## CL 16:0_18:2_18:1_18:2

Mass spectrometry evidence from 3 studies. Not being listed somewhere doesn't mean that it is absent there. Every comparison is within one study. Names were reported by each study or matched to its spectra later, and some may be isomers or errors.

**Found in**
• eye (Mus musculus); 1 study
• skeletal muscle (Mus musculus); 1 study
• small intestine (Mus musculus); 1 study
• heart (Mus musculus); 1 study

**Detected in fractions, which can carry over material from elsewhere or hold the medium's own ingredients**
• heart, mitochondria (Mus musculus); 1 study